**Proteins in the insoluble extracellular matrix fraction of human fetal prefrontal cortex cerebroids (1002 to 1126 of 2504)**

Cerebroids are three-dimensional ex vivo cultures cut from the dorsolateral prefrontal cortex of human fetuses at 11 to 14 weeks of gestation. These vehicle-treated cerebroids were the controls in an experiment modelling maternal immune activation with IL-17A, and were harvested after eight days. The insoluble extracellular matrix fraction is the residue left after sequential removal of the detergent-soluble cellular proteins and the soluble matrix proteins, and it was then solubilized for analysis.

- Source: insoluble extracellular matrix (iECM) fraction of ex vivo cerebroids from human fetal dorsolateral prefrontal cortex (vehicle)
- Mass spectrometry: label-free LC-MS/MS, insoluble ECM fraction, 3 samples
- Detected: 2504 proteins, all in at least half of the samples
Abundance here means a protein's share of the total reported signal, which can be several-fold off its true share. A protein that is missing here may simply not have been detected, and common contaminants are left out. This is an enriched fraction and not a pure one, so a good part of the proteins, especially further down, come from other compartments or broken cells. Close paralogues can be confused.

{"rank": 1002, "gene": "RPS20", "accession": "P60866", "description": "Small ribosomal subunit protein uS10", "share (ppm)": 62, "seen in": "3/3", "usual location": "cytoplasm"}
{"rank": 1003, "gene": "TMEM65", "accession": "Q6PI78", "description": "Transmembrane protein 65", "share (ppm)": 62, "seen in": "3/3", "usual location": "cell membrane and mitochondrion"}
{"rank": 1004, "gene": "HDAC6", "accession": "Q9UBN7", "description": "Protein deacetylase HDAC6", "share (ppm)": 62, "seen in": "3/3", "usual location": "cytoplasm and cytoskeleton"}
{"rank": 1005, "gene": "PARK7", "accession": "Q99497", "description": "Parkinson disease protein 7", "share (ppm)": 62, "seen in": "3/3", "usual location": "cell membrane and cytoplasm"}
{"rank": 1006, "gene": "RPS17", "accession": "P08708", "description": "Small ribosomal subunit protein eS17", "share (ppm)": 62, "seen in": "3/3", "usual location": "cytoplasm and nucleus"}
{"rank": 1007, "gene": "SRSF1", "accession": "J3KTL2", "description": "Serine/arginine-rich-splicing factor 1", "share (ppm)": 62, "seen in": "3/3", "usual location": ""}
{"rank": 1008, "gene": "NUP88", "accession": "Q99567", "description": "Nuclear pore complex protein Nup88", "share (ppm)": 61, "seen in": "3/3", "usual location": "nucleus and nuclear pore complex"}
{"rank": 1009, "gene": "ACAT1", "accession": "P24752", "description": "Acetyl-CoA acetyltransferase, mitochondrial", "share (ppm)": 61, "seen in": "3/3", "usual location": "mitochondrion"}
{"rank": 1010, "gene": "KARS1", "accession": "Q15046", "description": "Lysine--tRNA ligase", "share (ppm)": 61, "seen in": "3/3", "usual location": "cytoplasm and cytosol"}
{"rank": 1011, "gene": "TANC2", "accession": "Q9HCD6", "description": "Protein TANC2", "share (ppm)": 61, "seen in": "3/3", "usual location": "cell projection and dendritic spine"}
{"rank": 1012, "gene": "UPF1", "accession": "Q92900", "description": "Regulator of nonsense transcripts 1", "share (ppm)": 61, "seen in": "3/3", "usual location": "cytoplasm and p-body"}
{"rank": 1013, "gene": "MVD", "accession": "P53602", "description": "Diphosphomevalonate decarboxylase", "share (ppm)": 61, "seen in": "3/3", "usual location": "cytoplasm"}
{"rank": 1014, "gene": "ABHD12", "accession": "Q8N2K0", "description": "Lysophosphatidylserine lipase ABHD12", "share (ppm)": 61, "seen in": "3/3", "usual location": "endoplasmic reticulum"}
{"rank": 1015, "gene": "STIP1", "accession": "P31948", "description": "Stress-induced-phosphoprotein 1", "share (ppm)": 60, "seen in": "3/3", "usual location": "cytoplasm and nucleus"}
{"rank": 1016, "gene": "RALY", "accession": "Q9UKM9", "description": "RNA-binding protein Raly", "share (ppm)": 60, "seen in": "3/3", "usual location": "nucleus"}
{"rank": 1017, "gene": "MYH9", "accession": "P35579", "description": "Myosin-9", "share (ppm)": 60, "seen in": "3/3", "usual location": "cytoplasm and cytoskeleton"}
{"rank": 1018, "gene": "RECQL", "accession": "P46063", "description": "ATP-dependent DNA helicase Q1", "share (ppm)": 60, "seen in": "3/3", "usual location": "nucleus"}
{"rank": 1019, "gene": "NFIA", "accession": "B1AKN8", "description": "Nuclear factor 1", "share (ppm)": 60, "seen in": "3/3", "usual location": ""}
{"rank": 1020, "gene": "PSMC4", "accession": "P43686", "description": "26S proteasome regulatory subunit 6B", "share (ppm)": 60, "seen in": "3/3", "usual location": "cytoplasm and nucleus"}
{"rank": 1021, "gene": "DDX46", "accession": "A0A0C4DG89", "description": "Probable ATP-dependent RNA helicase DDX46", "share (ppm)": 60, "seen in": "3/3", "usual location": ""}
{"rank": 1022, "gene": "TLN2", "accession": "Q9Y4G6", "description": "Talin-2", "share (ppm)": 60, "seen in": "3/3", "usual location": "cytoplasm and cell junction"}
{"rank": 1023, "gene": "VPS52", "accession": "Q8N1B4", "description": "Vacuolar protein sorting-associated protein 52 homolog", "share (ppm)": 60, "seen in": "3/3", "usual location": "Golgi and endosome membrane"}
{"rank": 1024, "gene": "STMN2", "accession": "Q93045", "description": "Stathmin-2", "share (ppm)": 60, "seen in": "3/3", "usual location": "cytoplasm and perinuclear region"}
{"rank": 1025, "gene": "ARL8B", "accession": "Q9NVJ2", "description": "ADP-ribosylation factor-like protein 8B", "share (ppm)": 60, "seen in": "3/3", "usual location": "late endosome membrane and lysosome"}
{"rank": 1026, "gene": "ARPC2", "accession": "O15144", "description": "Actin-related protein 2/3 complex subunit 2", "share (ppm)": 60, "seen in": "3/3", "usual location": "cytoplasm and cytoskeleton"}
{"rank": 1027, "gene": "SCRN1", "accession": "Q12765", "description": "Secernin-1", "share (ppm)": 59, "seen in": "3/3", "usual location": "cytoplasm"}
{"rank": 1028, "gene": "RPL17-C18orf32", "accession": "A0A0A6YYL6", "description": "Protein RPL17-C18orf32", "share (ppm)": 59, "seen in": "3/3", "usual location": ""}
{"rank": 1029, "gene": "PREX1", "accession": "Q8TCU6", "description": "Phosphatidylinositol 3,4,5-trisphosphate-dependent Rac exchanger 1 protein", "share (ppm)": 59, "seen in": "3/3", "usual location": "cytoplasm and cytosol"}
{"rank": 1030, "gene": "U2SURP", "accession": "O15042", "description": "U2 snRNP-associated SURP motif-containing protein", "share (ppm)": 59, "seen in": "3/3", "usual location": "nucleus"}
{"rank": 1031, "gene": "PPP6R2", "accession": "O75170", "description": "Serine/threonine-protein phosphatase 6 regulatory subunit 2", "share (ppm)": 59, "seen in": "3/3", "usual location": "cytoplasm"}
{"rank": 1032, "gene": "AHSA1", "accession": "O95433", "description": "Activator of 90 kDa heat shock protein ATPase homolog 1", "share (ppm)": 59, "seen in": "3/3", "usual location": "cytoplasm and cytosol"}
{"rank": 1033, "gene": "PPP4R3A", "accession": "Q6IN85", "description": "Serine/threonine-protein phosphatase 4 regulatory subunit 3A", "share (ppm)": 59, "seen in": "3/3", "usual location": "cytoplasm and cytoskeleton"}
{"rank": 1034, "gene": "DCAKD", "accession": "Q8WVC6", "description": "Dephospho-CoA kinase domain-containing protein", "share (ppm)": 59, "seen in": "3/3", "usual location": ""}
{"rank": 1035, "gene": "DDX39A", "accession": "O00148", "description": "ATP-dependent RNA helicase DDX39A", "share (ppm)": 58, "seen in": "3/3", "usual location": "nucleus and cytoplasm"}
{"rank": 1036, "gene": "EBP", "accession": "Q15125", "description": "3-beta-hydroxysteroid-Delta(8),Delta(7)-isomerase", "share (ppm)": 58, "seen in": "3/3", "usual location": "endoplasmic reticulum and nucleus"}
{"rank": 1037, "gene": "STX5", "accession": "Q13190", "description": "Syntaxin-5", "share (ppm)": 58, "seen in": "3/3", "usual location": "endoplasmic reticulum and Golgi"}
{"rank": 1038, "gene": "RAC3", "accession": "P60763", "description": "Ras-related C3 botulinum toxin substrate 3", "share (ppm)": 58, "seen in": "3/3", "usual location": "cytoplasm and endomembrane system"}
{"rank": 1039, "gene": "HPCAL1", "accession": "P37235", "description": "Hippocalcin-like protein 1", "share (ppm)": 58, "seen in": "3/3", "usual location": "membrane"}
{"rank": 1040, "gene": "PPP2R5B", "accession": "Q15173", "description": "Serine/threonine-protein phosphatase 2A 56 kDa regulatory subunit beta isoform", "share (ppm)": 58, "seen in": "3/3", "usual location": "cytoplasm"}
{"rank": 1041, "gene": "PPIB", "accession": "P23284", "description": "Peptidyl-prolyl cis-trans isomerase B", "share (ppm)": 57, "seen in": "3/3", "usual location": "virion and endoplasmic reticulum"}
{"rank": 1042, "gene": "NHLRC2", "accession": "Q8NBF2", "description": "NHL repeat-containing protein 2", "share (ppm)": 57, "seen in": "3/3", "usual location": "cytoplasm and cytosol"}
{"rank": 1043, "gene": "DNAJC13", "accession": "O75165", "description": "DnaJ homolog subfamily C member 13", "share (ppm)": 57, "seen in": "3/3", "usual location": "early endosome and early endosome membrane"}
{"rank": 1044, "gene": "DPY19L1", "accession": "A0A1B0GW05", "description": "Probable C-mannosyltransferase DPY19L1", "share (ppm)": 57, "seen in": "3/3", "usual location": ""}
{"rank": 1045, "gene": "HEATR1", "accession": "Q9H583", "description": "HEAT repeat-containing protein 1", "share (ppm)": 57, "seen in": "3/3", "usual location": "nucleus and nucleolus"}
{"rank": 1046, "gene": "STAG2", "accession": "Q8N3U4", "description": "Cohesin subunit SA-2", "share (ppm)": 57, "seen in": "3/3", "usual location": "nucleus and chromosome"}
{"rank": 1047, "gene": "ARL1", "accession": "F8VYN9", "description": "ADP-ribosylation factor-like protein 1", "share (ppm)": 57, "seen in": "3/3", "usual location": ""}
{"rank": 1048, "gene": "COPS6", "accession": "Q7L5N1", "description": "COP9 signalosome complex subunit 6", "share (ppm)": 57, "seen in": "3/3", "usual location": "nucleus and cytoplasm"}
{"rank": 1049, "gene": "RPL5", "accession": "P46777", "description": "Large ribosomal subunit protein uL18", "share (ppm)": 57, "seen in": "3/3", "usual location": "cytoplasm and nucleus"}
{"rank": 1050, "gene": "CORO1A", "accession": "P31146", "description": "Coronin-1A", "share (ppm)": 56, "seen in": "3/3", "usual location": "cytoplasm and cytoskeleton"}
{"rank": 1051, "gene": "MCM2", "accession": "P49736", "description": "DNA replication licensing factor MCM2", "share (ppm)": 56, "seen in": "3/3", "usual location": "nucleus and chromosome"}
{"rank": 1052, "gene": "TBC1D15", "accession": "Q8TC07", "description": "TBC1 domain family member 15", "share (ppm)": 56, "seen in": "3/3", "usual location": "cytoplasm"}
{"rank": 1053, "gene": "MT-ND4", "accession": "P03905", "description": "NADH-ubiquinone oxidoreductase chain 4", "share (ppm)": 56, "seen in": "3/3", "usual location": "mitochondrion"}
{"rank": 1054, "gene": "UBE2K", "accession": "P61086", "description": "Ubiquitin-conjugating enzyme E2 K", "share (ppm)": 56, "seen in": "3/3", "usual location": "cytoplasm"}
{"rank": 1055, "gene": "UBA2", "accession": "Q9UBT2", "description": "SUMO-activating enzyme subunit 2", "share (ppm)": 56, "seen in": "3/3", "usual location": "cytoplasm and nucleus"}
{"rank": 1056, "gene": "NOMO3", "accession": "J3KN36", "description": "Nodal modulator 3", "share (ppm)": 56, "seen in": "3/3", "usual location": ""}
{"rank": 1057, "gene": "MDH1", "accession": "P40925", "description": "Malate dehydrogenase, cytoplasmic", "share (ppm)": 56, "seen in": "3/3", "usual location": "cytoplasm and cytosol"}
{"rank": 1058, "gene": "RBP1", "accession": "P09455", "description": "Retinol-binding protein 1", "share (ppm)": 56, "seen in": "3/3", "usual location": "cytoplasm and lipid droplet"}
{"rank": 1059, "gene": "ACAD9", "accession": "Q9H845", "description": "Complex I assembly factor ACAD9, mitochondrial", "share (ppm)": 56, "seen in": "3/3", "usual location": "mitochondrion"}
{"rank": 1060, "gene": "APOO", "accession": "Q9BUR5", "description": "MICOS complex subunit MIC26", "share (ppm)": 56, "seen in": "3/3", "usual location": "mitochondrion and secreted"}
{"rank": 1061, "gene": "MTOR", "accession": "P42345", "description": "Serine/threonine-protein kinase mTOR", "share (ppm)": 55, "seen in": "3/3", "usual location": "lysosome and endoplasmic reticulum"}
{"rank": 1062, "gene": "TFRC", "accession": "P02786", "description": "Transferrin receptor protein 1", "share (ppm)": 55, "seen in": "3/3", "usual location": "cell membrane and melanosome"}
{"rank": 1063, "gene": "DMXL2", "accession": "Q8TDJ6", "description": "DmX-like protein 2", "share (ppm)": 55, "seen in": "3/3", "usual location": "cytoplasmic vesicle and secretory vesicle"}
{"rank": 1064, "gene": "PES1", "accession": "O00541", "description": "Pescadillo homolog", "share (ppm)": 55, "seen in": "3/3", "usual location": "nucleus and nucleolus"}
{"rank": 1065, "gene": "KDELR1", "accession": "P24390", "description": "ER lumen protein-retaining receptor 1", "share (ppm)": 55, "seen in": "3/3", "usual location": "Golgi and cytoplasmic vesicle"}
{"rank": 1066, "gene": "NAA15", "accession": "Q9BXJ9", "description": "N-alpha-acetyltransferase 15, NatA auxiliary subunit", "share (ppm)": 55, "seen in": "3/3", "usual location": "cytoplasm and nucleus"}
{"rank": 1067, "gene": "NFASC", "accession": "O94856", "description": "Neurofascin", "share (ppm)": 55, "seen in": "3/3", "usual location": "cell membrane and cell junction"}
{"rank": 1068, "gene": "MAPRE2", "accession": "Q15555", "description": "Microtubule-associated protein RP/EB family member 2", "share (ppm)": 55, "seen in": "3/3", "usual location": "cytoplasm and cytoskeleton"}
{"rank": 1069, "gene": "DCC", "accession": "P43146", "description": "Netrin receptor DCC", "share (ppm)": 54, "seen in": "3/3", "usual location": "membrane"}
{"rank": 1070, "gene": "GOLGA2", "accession": "Q08379", "description": "Golgin subfamily A member 2", "share (ppm)": 54, "seen in": "3/3", "usual location": "Golgi and endoplasmic reticulum"}
{"rank": 1071, "gene": "PAIP1", "accession": "Q9H074", "description": "Polyadenylate-binding protein-interacting protein 1", "share (ppm)": 54, "seen in": "3/3", "usual location": "cytoplasm"}
{"rank": 1072, "gene": "CSK", "accession": "P41240", "description": "Tyrosine-protein kinase CSK", "share (ppm)": 54, "seen in": "3/3", "usual location": "cytoplasm and cell membrane"}
{"rank": 1073, "gene": "UQCRFS1", "accession": "P47985", "description": "Cytochrome b-c1 complex subunit Rieske, mitochondrial", "share (ppm)": 54, "seen in": "3/3", "usual location": "mitochondrion"}
{"rank": 1074, "gene": "ELMO2", "accession": "Q96JJ3", "description": "Engulfment and cell motility protein 2", "share (ppm)": 54, "seen in": "3/3", "usual location": "cytoplasm and cytosol"}
{"rank": 1075, "gene": "CAPN2", "accession": "P17655", "description": "Calpain-2 catalytic subunit", "share (ppm)": 54, "seen in": "3/3", "usual location": "cytoplasm and cell membrane"}
{"rank": 1076, "gene": "ELAVL1", "accession": "Q15717", "description": "ELAV-like protein 1", "share (ppm)": 54, "seen in": "3/3", "usual location": "cytoplasm and nucleus"}
{"rank": 1077, "gene": "PLCL2", "accession": "Q9UPR0", "description": "Inactive phospholipase C-like protein 2", "share (ppm)": 54, "seen in": "3/3", "usual location": "cytoplasm"}
{"rank": 1078, "gene": "LGALS3", "accession": "P17931", "description": "Galectin-3", "share (ppm)": 54, "seen in": "3/3", "usual location": "cytoplasm and nucleus"}
{"rank": 1079, "gene": "FGFBP3", "accession": "Q8TAT2", "description": "Fibroblast growth factor-binding protein 3", "share (ppm)": 54, "seen in": "3/3", "usual location": "secreted"}
{"rank": 1080, "gene": "HADHB", "accession": "P55084", "description": "Trifunctional enzyme subunit beta, mitochondrial", "share (ppm)": 54, "seen in": "3/3", "usual location": "mitochondrion and endoplasmic reticulum"}
{"rank": 1081, "gene": "COPE", "accession": "M0QXB4", "description": "Coatomer protein complex, subunit epsilon, isoform CRA_g", "share (ppm)": 54, "seen in": "3/3", "usual location": ""}
{"rank": 1082, "gene": "GLUD1", "accession": "P00367", "description": "Glutamate dehydrogenase 1, mitochondrial", "share (ppm)": 54, "seen in": "3/3", "usual location": "mitochondrion and endoplasmic reticulum"}
{"rank": 1083, "gene": "CUL2", "accession": "A0A0A0MTN0", "description": "Cullin-2", "share (ppm)": 53, "seen in": "3/3", "usual location": ""}
{"rank": 1084, "gene": "WASHC4", "accession": "A0A087X256", "description": "WASH complex subunit 4", "share (ppm)": 53, "seen in": "3/3", "usual location": ""}
{"rank": 1085, "gene": "MCM3", "accession": "P25205", "description": "DNA replication licensing factor MCM3", "share (ppm)": 53, "seen in": "3/3", "usual location": "nucleus and chromosome"}
{"rank": 1086, "gene": "STMN1", "accession": "P16949", "description": "Stathmin", "share (ppm)": 53, "seen in": "3/3", "usual location": "cytoplasm and cytoskeleton"}
{"rank": 1087, "gene": "PREP", "accession": "P48147", "description": "Prolyl endopeptidase", "share (ppm)": 53, "seen in": "3/3", "usual location": "cytoplasm"}
{"rank": 1088, "gene": "STX12", "accession": "Q86Y82", "description": "Syntaxin-12", "share (ppm)": 53, "seen in": "3/3", "usual location": "endosome membrane and Golgi"}
{"rank": 1089, "gene": "CAPZB", "accession": "B1AK88", "description": "Capping protein (Actin filament) muscle Z-line, beta, isoform CRA_d", "share (ppm)": 53, "seen in": "3/3", "usual location": ""}
{"rank": 1090, "gene": "PRPF31", "accession": "Q8WWY3", "description": "U4/U6 small nuclear ribonucleoprotein Prp31", "share (ppm)": 53, "seen in": "3/3", "usual location": "nucleus and cajal body"}
{"rank": 1091, "gene": "PPP2R5C", "accession": "H0YJ75", "description": "Serine/threonine-protein phosphatase 2A 56 kDa regulatory subunit gamma isoform", "share (ppm)": 53, "seen in": "3/3", "usual location": ""}
{"rank": 1092, "gene": "TPI1", "accession": "P60174", "description": "Triosephosphate isomerase", "share (ppm)": 53, "seen in": "3/3", "usual location": "cytoplasm"}
{"rank": 1093, "gene": "RALGAPA1", "accession": "A0A1B0GUI1", "description": "Ral GTPase-activating protein subunit alpha-1", "share (ppm)": 52, "seen in": "3/3", "usual location": ""}
{"rank": 1094, "gene": "SEPTIN9", "accession": "Q9UHD8", "description": "Septin-9", "share (ppm)": 52, "seen in": "3/3", "usual location": "cytoplasm and cytoskeleton"}
{"rank": 1095, "gene": "PSPC1", "accession": "Q8WXF1", "description": "Paraspeckle component 1", "share (ppm)": 52, "seen in": "3/3", "usual location": "nucleus and nucleolus"}
{"rank": 1096, "gene": "CYTH2", "accession": "A0A0D9SFG6", "description": "Cytohesin-2", "share (ppm)": 52, "seen in": "3/3", "usual location": ""}
{"rank": 1097, "gene": "SEC24B", "accession": "O95487", "description": "Protein transport protein Sec24B", "share (ppm)": 52, "seen in": "3/3", "usual location": "cytoplasmic vesicle and copii-coated vesicle membrane"}
{"rank": 1098, "gene": "MCM6", "accession": "Q14566", "description": "DNA replication licensing factor MCM6", "share (ppm)": 52, "seen in": "3/3", "usual location": "nucleus and chromosome"}
{"rank": 1099, "gene": "PLAA", "accession": "Q9Y263", "description": "Phospholipase A-2-activating protein", "share (ppm)": 52, "seen in": "3/3", "usual location": "nucleus and cytoplasm"}
{"rank": 1100, "gene": "CARS1", "accession": "P49589", "description": "Cysteine--tRNA ligase, cytoplasmic", "share (ppm)": 52, "seen in": "3/3", "usual location": "cytoplasm"}
{"rank": 1101, "gene": "CAMSAP3", "accession": "Q9P1Y5", "description": "Calmodulin-regulated spectrin-associated protein 3", "share (ppm)": 52, "seen in": "3/3", "usual location": "cytoplasm and cytoskeleton"}
{"rank": 1102, "gene": "SMARCC2", "accession": "F8VXC8", "description": "SWI/SNF complex subunit SMARCC2", "share (ppm)": 52, "seen in": "3/3", "usual location": ""}
{"rank": 1103, "gene": "CLIC1", "accession": "O00299", "description": "Chloride intracellular channel protein 1", "share (ppm)": 52, "seen in": "3/3", "usual location": "nucleus and cytoplasm"}
{"rank": 1104, "gene": "MARCHF5", "accession": "Q9NX47", "description": "E3 ubiquitin-protein ligase MARCHF5", "share (ppm)": 52, "seen in": "3/3", "usual location": "mitochondrion and endoplasmic reticulum"}
{"rank": 1105, "gene": "AGK", "accession": "Q53H12", "description": "Acylglycerol kinase, mitochondrial", "share (ppm)": 52, "seen in": "3/3", "usual location": "mitochondrion"}
{"rank": 1106, "gene": "WDR37", "accession": "Q9Y2I8", "description": "WD repeat-containing protein 37", "share (ppm)": 52, "seen in": "3/3", "usual location": "cytoplasm and nucleus"}
{"rank": 1107, "gene": "ROBO2", "accession": "R4GMM8", "description": "Roundabout homolog 2", "share (ppm)": 52, "seen in": "3/3", "usual location": ""}
{"rank": 1108, "gene": "NDUFA4", "accession": "O00483", "description": "Cytochrome c oxidase subunit NDUFA4", "share (ppm)": 52, "seen in": "3/3", "usual location": "mitochondrion"}
{"rank": 1109, "gene": "MAPK3", "accession": "P27361", "description": "Mitogen-activated protein kinase 3", "share (ppm)": 51, "seen in": "3/3", "usual location": "cytoplasm and nucleus"}
{"rank": 1110, "gene": "NEFL", "accession": "P07196", "description": "Neurofilament light polypeptide", "share (ppm)": 51, "seen in": "3/3", "usual location": "cell projection and axon"}
{"rank": 1111, "gene": "CYFIP1", "accession": "Q7L576", "description": "Cytoplasmic FMR1-interacting protein 1", "share (ppm)": 51, "seen in": "3/3", "usual location": "cytoplasm and perinuclear region"}
{"rank": 1112, "gene": "DHX57", "accession": "Q6P158", "description": "Putative ATP-dependent RNA helicase DHX57", "share (ppm)": 51, "seen in": "3/3", "usual location": ""}
{"rank": 1113, "gene": "AAAS", "accession": "Q9NRG9", "description": "Aladin", "share (ppm)": 51, "seen in": "3/3", "usual location": "nucleus and nuclear pore complex"}
{"rank": 1114, "gene": "DIRAS1", "accession": "O95057", "description": "GTP-binding protein Di-Ras1", "share (ppm)": 51, "seen in": "3/3", "usual location": "cell membrane"}
{"rank": 1115, "gene": "PSMD14", "accession": "O00487", "description": "26S proteasome non-ATPase regulatory subunit 14", "share (ppm)": 51, "seen in": "3/3", "usual location": ""}
{"rank": 1116, "gene": "NUDC", "accession": "Q9Y266", "description": "Nuclear migration protein nudC", "share (ppm)": 51, "seen in": "2/3", "usual location": "cytoplasm and cytoskeleton"}
{"rank": 1117, "gene": "MCM7", "accession": "P33993", "description": "DNA replication licensing factor MCM7", "share (ppm)": 50, "seen in": "3/3", "usual location": "nucleus and chromosome"}
{"rank": 1118, "gene": "TSG101", "accession": "Q99816", "description": "Tumor susceptibility gene 101 protein", "share (ppm)": 50, "seen in": "3/3", "usual location": "cytoplasm and early endosome membrane"}
{"rank": 1119, "gene": "H2BC11", "accession": "P06899", "description": "Histone H2B type 1-J", "share (ppm)": 50, "seen in": "3/3", "usual location": "nucleus and chromosome"}
{"rank": 1120, "gene": "INPP5F", "accession": "Q9Y2H2", "description": "Phosphatidylinositide phosphatase SAC2", "share (ppm)": 50, "seen in": "3/3", "usual location": "membrane and clathrin-coated pit"}
{"rank": 1121, "gene": "BLVRA", "accession": "P53004", "description": "Biliverdin reductase A", "share (ppm)": 50, "seen in": "3/3", "usual location": "cytoplasm and cytosol"}
{"rank": 1122, "gene": "LAMTOR1", "accession": "Q6IAA8", "description": "Ragulator complex protein LAMTOR1", "share (ppm)": 50, "seen in": "3/3", "usual location": "lysosome and late endosome membrane"}
{"rank": 1123, "gene": "H2AZ1", "accession": "P0C0S5", "description": "Histone H2A.Z", "share (ppm)": 50, "seen in": "3/3", "usual location": "nucleus and chromosome"}
{"rank": 1124, "gene": "FERMT2", "accession": "Q96AC1", "description": "Fermitin family homolog 2", "share (ppm)": 50, "seen in": "3/3", "usual location": "cytoplasm and cell cortex"}
{"rank": 1125, "gene": "TMEM205", "accession": "Q6UW68", "description": "Transmembrane protein 205", "share (ppm)": 50, "seen in": "3/3", "usual location": "membrane"}
{"rank": 1126, "gene": "MAPRE1", "accession": "Q15691", "description": "Microtubule-associated protein RP/EB family member 1", "share (ppm)": 49, "seen in": "3/3", "usual location": "cytoplasm and cytoskeleton"}